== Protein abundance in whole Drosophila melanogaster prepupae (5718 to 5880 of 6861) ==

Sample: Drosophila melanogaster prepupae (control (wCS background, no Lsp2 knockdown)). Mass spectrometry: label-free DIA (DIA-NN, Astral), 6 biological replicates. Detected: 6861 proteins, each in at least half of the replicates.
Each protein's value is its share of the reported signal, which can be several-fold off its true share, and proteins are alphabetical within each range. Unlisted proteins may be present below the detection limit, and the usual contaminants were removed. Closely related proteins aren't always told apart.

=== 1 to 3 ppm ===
62D9.a (GH16463p) [Q95R34]; Ada2b (Transcriptional adapter 2b) [Q8I8V0]; ADD1 (ADD domain-containing protein 1, isoform A) [A1Z8R2]; Adf1 (Transcription factor Adf-1) [P05552]; anon-WO0118547.426 (LD38634p) [Q9VHW5]; app (Palmitoyltransferase) [Q9VTV6]; Arfrp1 (ADP-ribosylation factor-related protein 1) [Q9W389]; Atg14 (Autophagy-related 14) [Q9VAP6].
BcDNA.GH08385 (Charged multivesicular body protein 7) [Q9Y124]; BEST:HL05962 (RE35124p) [Q7JY89]; beta4GalT7 (Beta-1,4-galactosyltransferase 7) [Q9VBZ9]; BP1006 (Adenosine 5'-monophosphoramidase HINT3) [Q6IIA4]; bumpel (Brother of rumpel) [Q9VGP3]; CG10341 (H/ACA ribonucleoprotein complex non-core subunit NAF1) [Q9VJ62]; CG10428 (Glutathione S-transferase C-terminal domain-containing protein homolog) [Q9VJ34]; CG10999-RB (Uncharacterized protein, isoform G) [A0A0B4KGL2].
CG12634 (Uncharacterized protein, isoform F) [M9NF03]; CG13770 (FI18525p1) [Q8IPJ5]; CG17465 (LD18032p) [Q9VIK7]; CG17726 (Protein arginine methyltransferase NDUFAF7 homolog, mitochondrial) [Q9VGR2]; CG18633 (FI03229p) [Q0KI14]; CG3224 (Zinc finger protein 593 homolog) [Q9W3Y0]; CG42286 (Uncharacterized protein, isoform E) [Q9VHR2]; CG4709 (Zinc finger CCCH-type with G patch domain-containing protein) [Q9VL59].
CG5134 (Uncharacterized protein, isoform A) [E1JGK8]; CG5566 (Uncharacterized protein, isoform C) [A0A0B4LI09]; CG6179 (Nitric oxide synthase-interacting protein homolog) [Q9VWV8]; CG6482 (Peptide deformylase) [Q9VGY2]; CG7346 (FI02074p) [Q9VTL3]; CG7866 (LD17744p1) [Q9VAD5]; CG8005 (Probable deoxyhypusine synthase) [Q9VSF4]; Cht11 (Chitinase 11) [Q9W3V1].
CrebB (Cyclic AMP response element-binding protein B) [Q9VWW0]; Crz (Pro-corazonin) [Q26377]; Cyp4d20 (Probable cytochrome P450 4d20) [Q9W011]; Cyp9h1 (Probable cytochrome P450 9h1) [Q9V6H1]; daed (Daedalus, isoform B) [M9PB07]; DCAF12 (DDB1- and CUL4-associated factor 12 homolog) [Q9VGE3]; DCTN5-p25 (Dynactin subunit 5) [Q9VJQ6]; Dmel\CG10086 (RE33762p) [Q8SYU5].
Dmel\CG10182 (RE58966p) [Q9VCK9]; Dmel\CG10903 (18S rRNA (guanine-N(7))-methyltransferase) [Q9VHW6]; Dmel\CG10936 (RE29777p) [Q7JWM6]; Dmel\CG11095 (LP09908p) [Q9VY79]; Dmel\CG11670 (Uncharacterized protein, isoform D) [A8JQZ4]; Dmel\CG12325 (LD10780p) [Q5U0X8]; Dmel\CG12608 (LD30439p) [Q9VXW3]; Dmel\CG13018 (Cytochrome c oxidase assembly factor 5) [Q4V429].
Dmel\CG13088 (AT02038p) [Q8T4E7]; Dmel\CG13390 (Mitochondrial ribosome-associated GTPase 2) [Q9VLN0]; Dmel\CG13492 (DUF753 domain-containing protein) [Q8MLU9]; Dmel\CG13605 (LP20373p) [Q9VCD3]; Dmel\CG13833 (Short-chain dehydrogenase/reductase 3) [Q9VCS2]; Dmel\CG13901 (Protein DPCD) [Q9W0M5]; Dmel\CG14572 (RE29678p) [Q9VNY6]; Dmel\CG15531 (Fatty acid desaturase domain-containing protein) [Q9VA93].
Dmel\CG15814 (FI05221p) [Q9VX13]; Dmel\CG17168 (RE68879p) [Q9W5Q1]; Dmel\CG1764 (GM09012p) [Q9VYF0]; Dmel\CG17855 (IP09645p) [Q9VLB2]; Dmel\CG18048 (tRNA:m(4)X modification enzyme TRM13) [Q8SX24]; Dmel\CG18765 (IP10846p) [Q4V4D1]; Dmel\CG2812 (Uncharacterized protein) [Q9W1G4]; Dmel\CG32176 (Uncharacterized protein) [Q9VVG9].
Dmel\CG32708 (Activator of basal transcription 1) [Q9W394]; Dmel\CG33120 (GH11223p) [Q9VJ41]; Dmel\CG33230 (MIP03820p) [Q7KVB0]; Dmel\CG3594 (FI01540p) [Q9W108]; Dmel\CG3984 (Uncharacterized protein) [Q9VFD0]; Dmel\CG3987 (GH09123p) [Q9VFC9]; Dmel\CG4576 (RE24423p) [Q9VF31]; Dmel\CG4611 (RE45108p) [Q9VRJ7].
Dmel\CG6707 (Phosphatidylinositol-4,5-bisphosphate 4-phosphatase) [Q9VT68]; Dmel\CG7550 (IP10160p) [Q9VSD8]; Dmel\CG8925 (IP13966p) [Q4V579]; DnaJ-60 (DnaJ-like protein 60) [P92029]; Dph4 (Diphthamide biosynthesis 4, isoform A) [Q9VNE8]; Dtg (Dpp target protein) [Q9VG45]; DUBAI (Deubiquitinating apoptotic inhibitor, isoform A) [Q7JQI1]; Eaf (Ell-associated factor Eaf) [Q7JRJ1].
eEFSec (Eukaryotic translation elongation factor, selenocysteine-specific) [Q9W2H0]; escl (Escl, isoform A) [Q9VKD5]; exd (Homeobox protein extradenticle) [P40427]; FBXO11 (F-box protein 11, isoform A) [Q9VH60]; Flad1 (FAD synthase) [Q8IR76]; fwd (Phosphatidylinositol 4-kinase beta) [A0A4D6K881]; Gbs-70E (Protein phosphatase 1 regulatory subunit) [Q9VUF3]; GH20028p (NFX1-type zinc finger-containing protein 1) [Q9VCB7].
Gycbeta100B (Guanylate cyclase soluble subunit beta-1) [Q9VA09]; Hecw (HECT-type E3 ubiquitin transferase) [M9MS90]; ima (LD36653p) [Q7K4J7]; IntS14 (Integrator complex subunit 14) [Q9VPY0]; Ip6k (Kinase) [Q9W2E9]; IPIP (Inositol phosphatase interacting protein, isoform A) [Q9VMI6]; Jhbp14 (BcDNA.GH05536) [Q9Y143]; kat80 (Katanin p80 WD40 repeat-containing subunit B1) [Q0KHS0].
Kul (ADAM10 endopeptidase) [Q9VAI2]; l(2)k05911 (Lethal (2) k05911) [Q9VK10]; l(3)05822 (LD44138p) [Q9VE96]; l(3)72Dr (folate gamma-glutamyl hydrolase) [Q9VV00]; LD05530 (Uncharacterized protein, isoform B) [B7Z0N0]; LIMK1 (LIM domain kinase 1) [Q8IR79]; Lk (Leucokinin) [P81829]; Lkb1 (non-specific serine/threonine protein kinase) [Q8T9L5].
Lrt (Leucine-rich tendon-specific protein, isoform C) [D0IQL1]; LTV1 (Protein LTV1 homolog) [Q7KN79]; MED16 (Mediator of RNA polymerase II transcription subunit 16) [Q9W278]; MED6 (Mediator of RNA polymerase II transcription subunit 6) [Q8MSX2]; MED7 (Mediator of RNA polymerase II transcription subunit 7) [Q9GYV9]; mei-9 (DNA repair endonuclease XPF) [Q24087]; Mettl2 (tRNA N(3)-methylcytidine methyltransferase Mettl2) [Q86BS6]; Mfap1 (Microfibrillar-associated protein 1) [Q9W062].
MFS17 (Major facilitator superfamily transporter 17, isoform F) [Q494G7]; MKP-4 (Dual specificity protein phosphatase MPK-4) [Q9VWF4]; Mocs1 (Molybdenum cofactor biosynthesis protein 1) [Q8IQF1]; Mocs3 (Adenylyltransferase and sulfurtransferase MOCS3) [Q9VLJ8]; mof (Histone acetyltransferase MOF) [O02193]; mthl5 (Probable G-protein coupled receptor Mth-like 5) [Q9VGG8]; Mul1 (Mitochondrial E3 ubiquitin protein ligase 1) [Q9VZJ9]; Nans (N-acetylneuraminate-9-phosphate synthase) [Q9VG74].
Nhe3 (Sodium/hydrogen exchanger) [D5SHT8]; Nle (Protein Notchless) [Q9VPR4]; Npc2e (Niemann-Pick type C-2e) [Q9VH33]; Nprl2 (GATOR complex protein NPRL2) [Q9VXA0]; pbl (Pebble, isoform E) [Q8IQ97]; Pif1A (PFTAIRE-interacting factor 1A, isoform H) [A0A0B4JDD0]; plum (MIP08606p) [Q9VBE5]; PolD2 (DNA polymerase delta subunit 2) [Q9W088].
Ppm1 (protein-serine/threonine phosphatase) [Q9W0Q0]; Ranbp21 (LD26789p) [Q9VWE7]; ReepA (Receptor expression enhancing protein A, isoform I) [A0A0B4JCU3]; Rel (Nuclear factor NF-kappa-B p110 subunit) [Q94527]; Ric (RIC (Ras which interacts with Calmodulin)) [Q7JMZ0]; robo1 (Roundabout 1, isoform A) [Q9W213]; scat (Vacuolar protein sorting-associated protein 54) [Q9VLC0]; Sfmbt (Scm-related gene containing four mbt domains, isoform C) [B7YZV6].
shn (Schnurri, isoform F) [A1Z8F4]; skd (Mediator of RNA polymerase II transcription subunit 13) [Q7KTX8]; Slu7 (Pre-mRNA-splicing factor Slu7) [Q9VAQ7]; SmydA-2 (SET and MYND domain containing, arthropod-specific, member 2) [Q9VVV8]; sov (Small ovary, isoform A) [Q9W3W6]; SP1173 (FI19426p1) [Q0E8H7]; spirit (GH03360p) [Q7K3Y1]; Ssdp (Sequence-specific single-stranded DNA-binding protein, isoform A) [Q9VEB9].
ssh (Protein phosphatase Slingshot) [Q6NN85]; stol (Stolid, isoform J) [A8DZ06]; Tbh (Tyramine beta-hydroxylase) [Q86B61]; Thg (Probable tRNA(His) guanylyltransferase) [Q9V3N8]; tna (Tonalli, isoform E) [A0A6J3SHB9]; TP53INP (Diabetes and obesity regulated, isoform G) [M9NFM7]; Tsen54 (tRNA splicing endonuclease subunit 54) [Q9VTV4]; Tti1 (TELO2-interacting protein 1 homolog) [Q9VH80].
TU37B1 (LD29741p) [Q9VJ08]; tub (Protein Tube) [P22812]; upSET (UpSET, isoform A) [Q9VUB5]; uri (Unconventional prefoldin RPB5 interactor-like protein) [Q9W148]; Usp15-31 (ubiquitinyl hydrolase 1) [A0A0B4LGJ1]; wac (Augmin complex subunit wac) [Q9W0S8]; wda (Protein will decrease acetylation) [Q9VCN9]; WDR79 (Telomerase Cajal body protein 1 homolog) [Q6NL34].
Zmynd8 (MYND-type zinc finger-containing chromatin reader Zmynd8) [Q7KRS9]; ZnT41F (LD05335p) [Q8T0G1]; ZnT63C (Zinc transporter 63C, isoform F) [M9PEG6].